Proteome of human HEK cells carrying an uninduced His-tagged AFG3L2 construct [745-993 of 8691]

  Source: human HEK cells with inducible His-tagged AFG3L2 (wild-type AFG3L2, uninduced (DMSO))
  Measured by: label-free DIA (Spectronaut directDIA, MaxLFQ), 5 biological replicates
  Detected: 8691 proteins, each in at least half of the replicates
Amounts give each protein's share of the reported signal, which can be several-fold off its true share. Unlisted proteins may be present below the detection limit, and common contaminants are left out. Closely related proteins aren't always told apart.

Gene name,Accession,Abundance (%)
DPYSL2,Q16555,0.023
PPP1R7,Q15435,0.023
TPP2,P29144,0.023
CLINT1,Q14677,0.023
AKAP12,Q02952,0.023
CARM1,Q86X55,0.023
STK26,Q9P289,0.023
DHFR,P00374,0.023
CARHSP1,Q9Y2V2,0.023
ADISSP,Q9GZN8,0.023
TES,Q9UGI8,0.023
IDI1,Q13907,0.022
CLNS1A,P54105,0.022
CPNE3,O75131,0.022
PPM1G,O15355,0.022
CPSF7,Q8N684,0.022
LAP3,P28838,0.022
LONP1,P36776,0.022
UFD1,Q92890,0.022
GLOD4,Q9HC38,0.022
DCXR,Q7Z4W1,0.022
TIPRL,O75663,0.022
UBFD1,O14562,0.022
RBM28,Q9NW13,0.022
RPL30,P62888,0.022
PPP3CB,P16298,0.022
DTYMK,P23919,0.022
RAD50,Q92878,0.022
COPS4,Q9BT78,0.022
DDX27,Q96GQ7,0.022
SKP1,P63208,0.022
SLC3A2,P08195,0.022
ATAD3A,Q9NVI7,0.022
BAX,Q07812,0.022
TOP2B,Q02880,0.022
PCNP,Q8WW12,0.022
PGM1,P36871,0.022
NAPA,P54920,0.021
DBNL,Q9UJU6,0.021
SSR4,P51571,0.021
CDC5L,Q99459,0.021
CSNK2A1,P68400,0.021
LSM2,Q9Y333,0.021
YTHDF2,Q9Y5A9,0.021
GAPVD1,Q14C86,0.021
CMC1,Q7Z7K0,0.021
TFAM,Q00059,0.021
EPPK1,P58107,0.021
MTHFD2,P13995,0.021
ENAH,Q8N8S7,0.021
CNOT1,A5YKK6,0.021
BOP1,Q14137,0.021
ZC3HAV1,Q7Z2W4,0.021
SNX2,O60749,0.021
CFAP20,Q9Y6A4,0.021
DPM1,O60762,0.021
LSM3,P62310,0.021
MACROH2A2,Q9P0M6,0.021
ERLIN2,O94905,0.021
HUWE1,Q7Z6Z7,0.021
SCAMP3,O14828,0.021
PMPCA,Q10713,0.021
DDX56,Q9NY93,0.021
POLDIP3,Q9BY77,0.021
NAMPT,P43490,0.021
RRP12,Q5JTH9,0.021
RPS9,P46781,0.021
DNAJA3,Q96EY1,0.021
XPOT,O43592,0.021
POLR2C,P19387,0.021
CUL3,Q13618,0.021
RRP15,Q9Y3B9,0.021
SMARCC2,Q8TAQ2,0.02
RRP1,P56182,0.02
EPB41L3,Q9Y2J2,0.02
ARL6IP4,Q66PJ3,0.02
CUL2,Q13617,0.02
MAGOH,P61326,0.02
CLPX,O76031,0.02
SPAG9,O60271,0.02
CD2BP2,O95400,0.02
TRIR,Q9BQ61,0.02
GHITM,Q9H3K2,0.02
HNRNPUL1,Q9BUJ2,0.02
UBE2I,P63279,0.02
CRYZ,Q08257,0.02
PTPN11,Q06124,0.02
COPG2,Q9UBF2,0.02
ACTL6A,O96019,0.02
PACSIN2,Q9UNF0,0.02
SEC63,Q9UGP8,0.02
SUGT1,Q9Y2Z0,0.02
SOD1,P00441,0.02
CUL4B,Q13620,0.02
ALDH3A2,P51648,0.02
POLR2B,P30876,0.02
DDT,P30046,0.02
ZFR,Q96KR1,0.02
EEF1B2,P24534,0.02
VAT1,Q99536,0.02
EDC4,Q6P2E9,0.02
MTA2,O94776,0.02
NCKAP1,Q9Y2A7,0.02
RNH1,P13489,0.02
UAP1,Q16222,0.02
MRTO4,Q9UKD2,0.02
ATAD1,Q8NBU5,0.02
MAP1LC3B2/MAP1LC3B,A6NCE7,0.019
SRP72,O76094,0.019
SLC25A11,Q02978,0.019
NAA15,Q9BXJ9,0.019
PDCD11,Q14690,0.019
OGT,O15294,0.019
OCLN,Q16625,0.019
PWP2,Q15269,0.019
ADD1,P35611,0.019
KPNA3,O00505,0.019
CLUH,O75153,0.019
ZC3H15,Q8WU90,0.019
RNPS1,Q15287,0.019
SLC25A6,P12236,0.019
SPART,Q8N0X7,0.019
MYL6B,P14649,0.019
MRPS18B,Q9Y676,0.019
GARS1,P41250,0.019
SAMHD1,Q9Y3Z3,0.019
KIF11,P52732,0.019
DSTN,P60981,0.019
FIGNL1,Q6PIW4,0.019
RPRD1B,Q9NQG5,0.019
PRPF40A,O75400,0.019
MYG1,Q9HB07,0.019
RPL27,P61353,0.019
EMC1,Q8N766,0.019
SMU1,Q2TAY7,0.019
EIF2B4,Q9UI10,0.019
GATAD2B,Q8WXI9,0.019
FAM98B,Q52LJ0,0.019
STAT1,P42224,0.019
NUP98,P52948,0.019
DSG2,Q14126,0.019
IPO4,Q8TEX9,0.019
LTV1,Q96GA3,0.019
NSF,P46459,0.019
GLA,P06280,0.019
MCCC2,Q9HCC0,0.019
ANAPC7,Q9UJX3,0.019
CALM1/CALM2/CALM3,P0DP23,0.019
DIAPH1,O60610,0.019
NCOA5,Q9HCD5,0.019
SET,Q01105,0.019
SLIRP,Q9GZT3,0.019
KLC1,Q07866,0.019
NUMA1,Q14980,0.019
SNRNP70,P08621,0.019
TPM3,P06753,0.019
OXSR1,O95747,0.018
RPL10,P27635,0.018
GTF2F2,P13984,0.018
TMED5,Q9Y3A6,0.018
WARS1,P23381,0.018
OTUB1,Q96FW1,0.018
RFC5,P40937,0.018
EIF3M,Q7L2H7,0.018
CMPK1,P30085,0.018
CHMP4B,Q9H444,0.018
SEPTIN7,Q16181,0.018
ACACA,Q13085,0.018
NUDCD2,Q8WVJ2,0.018
DNAJC9,Q8WXX5,0.018
TLE3,Q04726,0.018
BAG6,P46379,0.018
TXNL1,O43396,0.018
EPHX1,P07099,0.018
ECI1,P42126,0.018
MRPS23,Q9Y3D9,0.018
BZW1,Q7L1Q6,0.018
APEH,P13798,0.017
PAF1,Q8N7H5,0.017
DDX23,Q9BUQ8,0.017
CAST,P20810,0.017
TPM1,P09493,0.017
ACTN1,P12814,0.017
LSM12,Q3MHD2,0.017
KRR1,Q13601,0.017
WDR77,Q9BQA1,0.017
CLIC4,Q9Y696,0.017
BLVRB,P30043,0.017
VRK1,Q99986,0.017
WBP11,Q9Y2W2,0.017
CTTN,Q14247,0.017
NUP214,P35658,0.017
DBN1,Q16643,0.017
SSBP1,Q04837,0.017
KIFBP,Q96EK5,0.017
UQCRC2,P22695,0.017
PSMC6,P62333,0.017
RANBP2,P49792,0.017
FKBP10,Q96AY3,0.017
UTP18,Q9Y5J1,0.017
EML4,Q9HC35,0.017
TRMT10C,Q7L0Y3,0.017
ZNF207,O43670,0.017
SART3,Q15020,0.017
PAK2,Q13177,0.017
CTNNA1,P35221,0.017
COPS2,P61201,0.017
RPL7L1,Q6DKI1,0.017
UBE2S,Q16763,0.017
GOT1,P17174,0.017
ANP32B,Q92688,0.017
NUP133,Q8WUM0,0.017
PELP1,Q8IZL8,0.017
DCTN1,Q14203,0.017
TRAP1,Q12931,0.017
CYFIP1,Q7L576,0.017
GPD2,P43304,0.017
DKC1,O60832,0.016
ATP6V1G1,O75348,0.016
TSN,Q15631,0.016
TRIP13,Q15645,0.016
CCDC6,Q16204,0.016
KTN1,Q86UP2,0.016
RPS19,P39019,0.016
POLDIP2,Q9Y2S7,0.016
OXCT1,P55809,0.016
CPNE1,Q99829,0.016
ATXN10,Q9UBB4,0.016
MTHFD1L,Q6UB35,0.016
AGK,Q53H12,0.016
STOML2,Q9UJZ1,0.016
HNRNPH1,P31943,0.016
EIF4E,P06730,0.016
JAGN1,Q8N5M9,0.016
SNRPE,P62304,0.016
UBE2V1,Q13404,0.016
AKR1B1,P15121,0.016
DSP,P15924,0.016
CTBP2,P56545,0.016
DIABLO,Q9NR28,0.016
SEC31A,O94979,0.016
FLOT1,O75955,0.016
SLC25A13,Q9UJS0,0.016
NUP188,Q5SRE5,0.016
DDX24,Q9GZR7,0.016
PPAT,Q06203,0.016
AP2A1,O95782,0.016
IK,Q13123,0.016
TARS2,Q9BW92,0.016